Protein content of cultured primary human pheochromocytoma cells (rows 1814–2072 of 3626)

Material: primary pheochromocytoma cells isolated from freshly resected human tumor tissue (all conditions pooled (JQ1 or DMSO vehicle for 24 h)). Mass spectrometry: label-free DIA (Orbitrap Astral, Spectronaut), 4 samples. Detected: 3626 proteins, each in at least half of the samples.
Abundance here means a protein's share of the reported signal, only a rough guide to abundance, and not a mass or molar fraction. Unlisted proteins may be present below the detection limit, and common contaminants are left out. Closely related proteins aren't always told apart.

1814. UGGT2 [82 ppm]
1815. LGALS3 [82 ppm]
1816. IPO5 [82 ppm]
1817. XRN2 [82 ppm]
1818. MAP1A [82 ppm]
1819. GJA1 [82 ppm]
1820. MYO1B [82 ppm]
1821. MTCH1 [82 ppm]
1822. LUC7L2 [82 ppm]
1823. TJP1 [81 ppm]
1824. HLA-A [81 ppm]
1825. KHDRBS3 [81 ppm]
1826. VPS4A [81 ppm]
1827. CYP4B1 [81 ppm]
1828. AP3M1 [81 ppm]
1829. EIPR1 [81 ppm]
1830. UCKL1 [81 ppm]
1831. IGF2 [81 ppm]
1832. RAB22A [81 ppm]
1833. CCNY [81 ppm]
1834. FUNDC2 [81 ppm]
1835. RHOB [81 ppm]
1836. MTFR1L [81 ppm]
1837. NUCKS1 [81 ppm]
1838. GMPR [81 ppm]
1839. CP [81 ppm]
1840. EIF5B [81 ppm]
1841. WRNIP1 [80 ppm]
1842. SCRN2 [80 ppm]
1843. SLC27A1 [80 ppm]
1844. LUC7L [80 ppm]
1845. NOP10 [80 ppm]
1846. LSM14A [80 ppm]
1847. ARPP19 [80 ppm]
1848. MYLK [80 ppm]
1849. ADSL [80 ppm]
1850. VPS33A [80 ppm]
1851. NDUFA7 [80 ppm]
1852. LNPK [80 ppm]
1853. SEPTIN4 [80 ppm]
1854. PPP6C [79 ppm]
1855. SMARCA5 [79 ppm]
1856. MAT2B [79 ppm]
1857. BZW2 [79 ppm]
1858. HYPK [79 ppm]
1859. KCTD12 [79 ppm]
1860. RPRD1B [79 ppm]
1861. EMC4 [79 ppm]
1862. DDX46 [79 ppm]
1863. DEK [79 ppm]
1864. A1BG [79 ppm]
1865. CDC42BPB [79 ppm]
1866. TRAPPC5 [79 ppm]
1867. CALB2 [79 ppm]
1868. ACHE [79 ppm]
1869. IARS1 [79 ppm]
1870. ZDHHC20 [79 ppm]
1871. PTK2 [79 ppm]
1872. LSM2 [78 ppm]
1873. ARMCX3 [78 ppm]
1874. LAMTOR4 [78 ppm]
1875. AGL [78 ppm]
1876. DENR [78 ppm]
1877. MARCKSL1 [78 ppm]
1878. DDX21 [78 ppm]
1879. CTR9 [78 ppm]
1880. MTX2 [78 ppm]
1881. SMU1 [78 ppm]
1882. ACBD5 [78 ppm]
1883. WNK1 [78 ppm]
1884. TRAPPC4 [77 ppm]
1885. CHMP1A [77 ppm]
1886. GSPT2 [77 ppm]
1887. PPP3R1 [77 ppm]
1888. CRK [77 ppm]
1889. PPP1R8 [77 ppm]
1890. CHMP2A [77 ppm]
1891. PARP1 [77 ppm]
1892. LANCL2 [77 ppm]
1893. ROCK2 [77 ppm]
1894. AFDN [77 ppm]
1895. NDRG4 [77 ppm]
1896. TNS2 [77 ppm]
1897. GUCY1A1 [77 ppm]
1898. EML2 [76 ppm]
1899. CNTFR [76 ppm]
1900. WBP11 [76 ppm]
1901. WBP2 [76 ppm]
1902. TMOD1 [76 ppm]
1903. LCP1 [76 ppm]
1904. CASC3 [76 ppm]
1905. GALNT2 [76 ppm]
1906. STAT5A [76 ppm]
1907. CDK5 [76 ppm]
1908. ERBIN [76 ppm]
1909. WLS [76 ppm]
1910. POGLUT1 [76 ppm]
1911. TRAPPC1 [75 ppm]
1912. SNTA1 [75 ppm]
1913. HCCS [75 ppm]
1914. TRIM2 [75 ppm]
1915. MECR [75 ppm]
1916. XDH [75 ppm]
1917. PIGS [75 ppm]
1918. ACSL6 [75 ppm]
1919. LIMS1 [75 ppm]
1920. HTATSF1 [75 ppm]
1921. AP3S1 [75 ppm]
1922. RNMT [75 ppm]
1923. ACAA1 [75 ppm]
1924. XPNPEP1 [75 ppm]
1925. SFXN1 [75 ppm]
1926. LUC7L3 [75 ppm]
1927. ARFGAP2 [75 ppm]
1928. POLDIP2 [75 ppm]
1929. PLXNB2 [75 ppm]
1930. PRPSAP2 [75 ppm]
1931. ADPRS [74 ppm]
1932. SGCE [74 ppm]
1933. SRP68 [74 ppm]
1934. METAP2 [74 ppm]
1935. ANO10 [74 ppm]
1936. CTNNBL1 [74 ppm]
1937. NRDC [74 ppm]
1938. AGK [74 ppm]
1939. PREPL [74 ppm]
1940. HYI [74 ppm]
1941. ATAD3B [74 ppm]
1942. DCTN4 [74 ppm]
1943. PFDN2 [74 ppm]
1944. NUP54 [74 ppm]
1945. PYM1 [74 ppm]
1946. MAN2C1 [73 ppm]
1947. SYNJ2BP [73 ppm]
1948. SMAP2 [73 ppm]
1949. ECPAS [73 ppm]
1950. ANKHD1 [73 ppm]
1951. OCRL [73 ppm]
1952. ACSBG1 [73 ppm]
1953. ALDH1L2 [73 ppm]
1954. THUMPD1 [73 ppm]
1955. SBDS [73 ppm]
1956. UBL5 [72 ppm]
1957. FNTA [72 ppm]
1958. UCK1 [72 ppm]
1959. PFKP [72 ppm]
1960. LRBA [72 ppm]
1961. CWC15 [72 ppm]
1962. FKBP9 [72 ppm]
1963. CLPB [72 ppm]
1964. STARD10 [72 ppm]
1965. GLYR1 [72 ppm]
1966. GIGYF2 [72 ppm]
1967. PTPN11 [72 ppm]
1968. PDK2 [72 ppm]
1969. CSNK2A2 [72 ppm]
1970. WASHC5 [72 ppm]
1971. INTS3 [72 ppm]
1972. STX1A [72 ppm]
1973. SERPINA3 [72 ppm]
1974. DUS3L [72 ppm]
1975. DCAKD [72 ppm]
1976. ACE2 [72 ppm]
1977. MAIP1 [71 ppm]
1978. EXOC2 [71 ppm]
1979. NT5C3A [71 ppm]
1980. TMED8 [71 ppm]
1981. B4GAT1 [71 ppm]
1982. CHD4 [71 ppm]
1983. NFASC [71 ppm]
1984. NIBAN2 [71 ppm]
1985. PDXP [71 ppm]
1986. NAA50 [71 ppm]
1987. SART1 [71 ppm]
1988. DNM2 [71 ppm]
1989. STK32A [71 ppm]
1990. PRPF31 [71 ppm]
1991. ECHDC2 [71 ppm]
1992. TRAPPC12 [71 ppm]
1993. SPRYD7 [71 ppm]
1994. COQ7 [71 ppm]
1995. IPO4 [71 ppm]
1996. USP39 [71 ppm]
1997. CREB1 [70 ppm]
1998. ABCC1 [70 ppm]
1999. MCU [70 ppm]
2000. AHI1 [70 ppm]
2001. UTRN [70 ppm]
2002. PCYT1A [70 ppm]
2003. DYNLRB1 [70 ppm]
2004. SRRM1 [70 ppm]
2005. SNRPF [70 ppm]
2006. CRKL [70 ppm]
2007. TPD52 [70 ppm]
2008. PRNP [70 ppm]
2009. SMARCC1 [70 ppm]
2010. RAP1GDS1 [70 ppm]
2011. DHCR24 [70 ppm]
2012. NUP205 [70 ppm]
2013. GPD2 [69 ppm]
2014. MTHFD2 [69 ppm]
2015. SCLY [69 ppm]
2016. WDR13 [69 ppm]
2017. CAPG [69 ppm]
2018. ACE [69 ppm]
2019. NUP43 [69 ppm]
2020. FXN [69 ppm]
2021. ARRB1 [69 ppm]
2022. STRN3 [69 ppm]
2023. IMPACT [69 ppm]
2024. MPP2 [69 ppm]
2025. LYZ [69 ppm]
2026. SNX9 [69 ppm]
2027. RAD23A [69 ppm]
2028. NUDT11 [69 ppm]
2029. ABCA1 [69 ppm]
2030. NARS1 [69 ppm]
2031. EPB41L1 [69 ppm]
2032. RAB8A [69 ppm]
2033. SF3B5 [68 ppm]
2034. LEMD2 [68 ppm]
2035. HYCC1 [68 ppm]
2036. NPTX1 [68 ppm]
2037. PDCD5 [68 ppm]
2038. EPN2 [68 ppm]
2039. FAM136A [68 ppm]
2040. ATP9A [68 ppm]
2041. PRPS2 [68 ppm]
2042. GPC6 [68 ppm]
2043. SPAG9 [68 ppm]
2044. CD2AP [68 ppm]
2045. LGALS7 [68 ppm]
2046. CNIH4 [67 ppm]
2047. HSPA13 [67 ppm]
2048. NUP98 [67 ppm]
2049. CYB5D2 [67 ppm]
2050. MYO6 [67 ppm]
2051. RHOT2 [67 ppm]
2052. ATAD3A [67 ppm]
2053. EXOC4 [67 ppm]
2054. CLASP1 [67 ppm]
2055. CLU [67 ppm]
2056. PIGT [67 ppm]
2057. MIX23 [67 ppm]
2058. TXNDC17 [67 ppm]
2059. ADRM1 [67 ppm]
2060. WARS1 [67 ppm]
2061. EXOC5 [67 ppm]
2062. ATP13A1 [67 ppm]
2063. ARG1 [67 ppm]
2064. PDPR [67 ppm]
2065. GLTP [67 ppm]
2066. TACC1 [67 ppm]
2067. GNL1 [67 ppm]
2068. TMEM11 [67 ppm]
2069. DEFA1/DEFA3 [67 ppm]
2070. PPP5C [67 ppm]
2071. GNB3 [67 ppm]
2072. NAGK [67 ppm]